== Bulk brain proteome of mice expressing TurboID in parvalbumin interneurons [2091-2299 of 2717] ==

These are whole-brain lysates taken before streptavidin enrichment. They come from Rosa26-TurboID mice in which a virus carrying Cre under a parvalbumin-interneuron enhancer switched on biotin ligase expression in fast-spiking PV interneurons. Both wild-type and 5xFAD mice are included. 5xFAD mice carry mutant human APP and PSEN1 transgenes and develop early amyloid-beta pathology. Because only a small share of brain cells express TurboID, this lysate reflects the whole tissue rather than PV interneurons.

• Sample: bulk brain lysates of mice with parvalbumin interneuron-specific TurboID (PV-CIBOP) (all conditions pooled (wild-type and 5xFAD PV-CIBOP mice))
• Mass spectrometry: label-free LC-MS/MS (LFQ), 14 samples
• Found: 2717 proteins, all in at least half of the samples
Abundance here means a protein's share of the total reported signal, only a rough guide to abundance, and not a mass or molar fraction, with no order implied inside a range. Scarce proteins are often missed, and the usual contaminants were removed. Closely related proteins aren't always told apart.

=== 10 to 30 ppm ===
Abcf2 (ATP-binding cassette sub-family F member 2); Abhd10 (Palmitoyl-protein thioesterase ABHD10, mitochondrial); Acap2 (Arf-GAP with coiled-coil, ANK repeat and PH domain-containing protein 2); Acss1 (Acetyl-coenzyme A synthetase 2-like, mitochondrial); Actbl2 (Beta-actin-like protein 2); Adcy2 (Adenylate cyclase type 2); Adgrb3 (Adhesion G protein-coupled receptor B3); Adrm1 (Proteasomal ubiquitin receptor ADRM1); Ajm1 (Apical junction component 1 homolog); Aldh18a1 (Delta-1-pyrroline-5-carboxylate synthase); Aldh4a1 (Delta-1-pyrroline-5-carboxylate dehydrogenase, mitochondrial); Ankrd63 (Ankyrin repeat domain-containing protein 63); Ap1s1 (AP-1 complex subunit sigma-1A); Arfgef1 (Brefeldin A-inhibited guanine nucleotide-exchange protein 1); Arhgap44 (Rho GTPase-activating protein 44); Armc6 (Armadillo repeat-containing protein 6); Arsb (Arylsulfatase B); Asap2 (Arf-GAP with SH3 domain, ANK repeat and PH domain-containing protein 2); Asns (Asparagine synthetase [glutamine-hydrolyzing]); Atg3 (Ubiquitin-like-conjugating enzyme ATG3); Bcas3 (BCAS3 microtubule associated cell migration factor); Bcr (Breakpoint cluster region protein); Bola1 (BolA-like protein 1); Bpgm (Bisphosphoglycerate mutase); Btf3 (Transcription factor BTF3); Bzw1 (eIF5-mimic protein 2); Cacnb1 (Voltage-dependent L-type calcium channel subunit beta-1); Cacng2 (Voltage-dependent calcium channel gamma-2 subunit).
Cadps2 (Calcium-dependent secretion activator 2); Camk1 (Calcium/calmodulin-dependent protein kinase type 1); Carmil2 (Capping protein, Arp2/3 and myosin-I linker protein 2); Ccdc136 (Coiled-coil domain-containing protein 136); Ccdc177 (Coiled-coil domain-containing protein 177); Ccny/Ccnyl1 (Cyclin-Y); Cdk17/Cdk18/Cdk16 (Cyclin-dependent kinase 17); Ciapin1 (Anamorsin); Clint1 (Clathrin interactor 1); Cntfr (Ciliary neurotrophic factor receptor subunit alpha); Coasy (Bifunctional coenzyme A synthase); Comtd1 (Catechol O-methyltransferase domain-containing protein 1); Coq9 (Ubiquinone biosynthesis protein COQ9, mitochondrial); Cpeb3/Cpeb2 (Cytoplasmic polyadenylation element-binding protein 3); Cpsf6 (Cleavage and polyadenylation specificity factor subunit 6); Cpt1a (Carnitine O-palmitoyltransferase 1, liver isoform); Crat (Carnitine O-acetyltransferase); Csnk1g3/Csnk1g2 (Casein kinase I isoform gamma-3); Dad1 (Dolichyl-diphosphooligosaccharide--protein glycosyltransferase subunit DAD1); Dcun1d1 (DCN1-like protein 1); Ddc (Aromatic-L-amino-acid decarboxylase); Ddx23 (Probable ATP-dependent RNA helicase DDX23); Dguok (Deoxyguanosine kinase, mitochondrial); Dhrs4 (Dehydrogenase/reductase SDR family member 4); Dip2c (Dip2c protein); Dnaja3 (DnaJ homolog subfamily A member 3, mitochondrial); Dnajb4 (DnaJ homolog subfamily B member 4); Dsp (Desmoplakin).
Ehd4 (EH domain-containing protein 4); Eif1ax/Eif1a (Eukaryotic translation initiation factor 1A, X-chromosomal); Eif3k (Eukaryotic translation initiation factor 3 subunit K); Elavl3 (ELAV-like protein 3); Emb (Embigin); Eml2 (Echinoderm microtubule-associated protein-like 2); Epn2 (Epsin-2); Esyt2 (Extended synaptotagmin-2); Exoc6b (Exocyst complex component 6B); F7DBB3; Fah (Fumarylacetoacetase); Fbxo2 (F-box only protein 2); Fdx2 (Ferredoxin-2, mitochondrial); Fgf12/Fgf14 (Fibroblast growth factor 12); Fgg (Fibrinogen gamma chain); Fmn2 (Formin-2); Fnbp1 (Formin-binding protein 1); Fxr1 (RNA-binding protein FXR1); Gcdh (Glutaryl-CoA dehydrogenase, mitochondrial); Gclm (Glutamate--cysteine ligase regulatory subunit); Gcn1 (Stalled ribosome sensor GCN1); Gdpd1 (Lysophospholipase D GDPD1); Gga3 (ADP-ribosylation factor-binding protein GGA3); Gnb4 (Guanine nucleotide-binding protein subunit beta-4); Grcc10 (Protein C10); Gucy1a1 (Guanylate cyclase soluble subunit alpha-1); H1-1 (Histone H1.1); Hacd2 (Very-long-chain (3R)-3-hydroxyacyl-CoA dehydratase 2).
Hapln4 (Hyaluronan and proteoglycan link protein 4); Hcn2 (Potassium/sodium hyperpolarization-activated cyclic nucleotide-gated channel 2); Hdac6 (Protein deacetylase HDAC6); Hmgcl (Hydroxymethylglutaryl-CoA lyase, mitochondrial); Hook3 (Protein Hook homolog 3); Hpx (Hemopexin); Ide (Insulin-degrading enzyme); Inpp5j (Phosphatidylinositol 4,5-bisphosphate 5-phosphatase A); Itgb1 (Integrin beta-1); Itm2c (Integral membrane protein 2C); Kifc3 (Kinesin-like protein KIFC3); Kras (GTPase KRas); L2hgdh (L-2-hydroxyglutarate dehydrogenase, mitochondrial); Lap3 (Cytosol aminopeptidase); Lcmt1 (Leucine carboxyl methyltransferase 1); Lman2 (Vesicular integral-membrane protein VIP36); Lpgat1 (Acyl-CoA:lysophosphatidylglycerol acyltransferase 1); Map1s (Microtubule-associated protein 1S); Map7d1 (MAP7 domain-containing protein 1); Mast3 (Microtubule-associated serine/threonine-protein kinase 3); Mcee (Methylmalonyl-CoA epimerase, mitochondrial); Mix23 (Protein MIX23); Msra (Mitochondrial peptide methionine sulfoxide reductase); Mtx3 (Metaxin); Myadm (Myeloid-associated differentiation marker); Myo1b (Unconventional myosin-Ib); Ndufaf2 (NADH dehydrogenase [ubiquinone] 1 alpha subcomplex assembly factor 2); Necab1 (N-terminal EF-hand calcium-binding protein 1).
Nisch (Nischarin); Nit2 (Omega-amidase NIT2); Nploc4 (Nuclear protein localization protein 4 homolog); Nrn1 (Neuritin); Nt5c3a (Cytosolic 5'-nucleotidase 3A); Nudt21 (Cleavage and polyadenylation specificity factor subunit 5); Ociad2 (OCIA domain-containing protein 2); Oscp1 (Protein OSCP1); Oxsr1 (Serine/threonine-protein kinase OSR1); Pabpc4 (Polyadenylate-binding protein); Paip1 (Polyadenylate-binding protein-interacting protein 1); Pcbp3 (Poly(rC)-binding protein 3); Pcsk2 (Neuroendocrine convertase 2); Pde4d (3',5'-cyclic-AMP phosphodiesterase 4D); Pdp1 ([Pyruvate dehydrogenase [acetyl-transferring]]-phosphatase 1, mitochondrial); Pfdn1 (Prefoldin subunit 1); Pgam5 (Serine/threonine-protein phosphatase PGAM5, mitochondrial); Pgm3 (Phosphoacetylglucosamine mutase); Pgrmc2 (Membrane-associated progesterone receptor component 2); Pgs1 (CDP-diacylglycerol--glycerol-3-phosphate 3-phosphatidyltransferase, mitochondrial); Pitpnc1 (Cytoplasmic phosphatidylinositol transfer protein 1); Plxna2 (Plexin-A2); Plxnb1 (Plexin-B1); Plxnd1 (Plexin-D1); Pmm1 (Phosphomannomutase 1); Pmpca (Mitochondrial-processing peptidase subunit alpha); Ppp1r12a (Protein phosphatase 1 regulatory subunit 12A); Ppp1r21 (Protein phosphatase 1 regulatory subunit 21).
Ppp2r2d (Serine/threonine-protein phosphatase 2A 55 kDa regulatory subunit B delta isoform); Ppp6r2 (Serine/threonine-protein phosphatase 6 regulatory subunit 2); Prodh (Proline dehydrogenase 1, mitochondrial); Prpsap1 (Phosphoribosyl pyrophosphate synthase-associated protein 1); Prrc2a (Protein PRRC2A); Psmd9 (26S proteasome non-ATPase regulatory subunit 9); Pten (Phosphatidylinositol 3,4,5-trisphosphate 3-phosphatase and dual-specificity protein phosphatase PTEN); Ptpn23 (Tyrosine-protein phosphatase non-receptor type 23); Ptpre (Receptor-type tyrosine-protein phosphatase epsilon); Ptprn (Receptor-type tyrosine-protein phosphatase-like N); Ptrh2 (Peptidyl-tRNA hydrolase 2, mitochondrial); Q8C3W1 (Uncharacterized protein C1orf198 homolog); Rab23 (Ras-related protein Rab-23); Rab8b (Ras-related protein Rab-8B); Rab9b (Ras-related protein Rab-9B); Rbbp7 (Histone-binding protein RBBP7); Rbp1 (Retinol-binding protein 1); Reps2 (RalBP1-associated Eps domain-containing protein 2); Rimoc1 (RAB7A-interacting MON1-CCZ1 complex subunit 1); Rmdn3 (Regulator of microtubule dynamics protein 3); Rnf14 (E3 ubiquitin-protein ligase RNF14); Rnf214 (RING finger protein 214); Rpl36a (Large ribosomal subunit protein eL42); Rps6ka1/Rps6ka3 (Ribosomal protein S6 kinase alpha-1); Rptor (Regulatory-associated protein of mTOR); Ryr3 (Ryanodine receptor 3); S100a5 (Protein S100-A5); Sacs (Sacsin).
Scg3 (Secretogranin-3); Scg5 (Neuroendocrine protein 7B2); Scyl2 (SCY1-like protein 2); Sec13 (Protein SEC13 homolog); Sh2b1 (SH2B adapter protein 1); Slc25a25 (Mitochondrial adenyl nucleotide antiporter SLC25A25); Slc30a1 (Proton-coupled zinc antiporter SLC30A1); Slc39a10 (Zinc transporter ZIP10); Slc6a3 (Sodium-dependent dopamine transporter); Slc6a9 (Sodium- and chloride-dependent glycine transporter 1); Slc7a14 (Solute carrier family 7 member 14); Slc9a6 (Sodium/hydrogen exchanger 6); Snx5 (Sorting nexin-5); Sorl1 (Sortilin-related receptor); Srgap2 (SLIT-ROBO Rho GTPase-activating protein 2); Srpk2/Srpk3/Srpk1 (SRSF protein kinase 2); Srsf11 (Serine and arginine-rich splicing factor 11); Strip1 (Striatin-interacting protein 1); Stt3a (Dolichyl-diphosphooligosaccharide--protein glycosyltransferase subunit STT3A); Stx16 (Syntaxin-16); Svop (Synaptic vesicle 2-related protein); Synrg (Synergin gamma); Syt3 (Synaptotagmin-3); Tanc2 (Protein TANC2); Taok1/Taok3/Taok2 (Serine/threonine-protein kinase TAO1); Th (Tyrosine 3-monooxygenase); Tiam2 (Rho guanine nucleotide exchange factor TIAM2); Tmem33 (Transmembrane protein 33).
Tmem43 (Transmembrane protein 43); Tnpo3 (Transportin-3); Tomm34 (Mitochondrial import receptor subunit TOM34); Tra2a (Transformer-2 protein homolog alpha); Trim32 (E3 ubiquitin-protein ligase TRIM32); Txndc17 (Thioredoxin domain-containing protein 17); Vac14 (Protein VAC14 homolog); Vps16 (Vacuolar protein sorting-associated protein 16 homolog); Washc2 (WASH complex subunit 2); Wdfy1 (WD repeat and FYVE domain-containing protein 1); Wdfy3 (WD repeat and FYVE domain-containing protein 3); Ythdf3 (YTH domain-containing family protein 3); Znf207 (BUB3-interacting and GLEBS motif-containing protein ZNF207).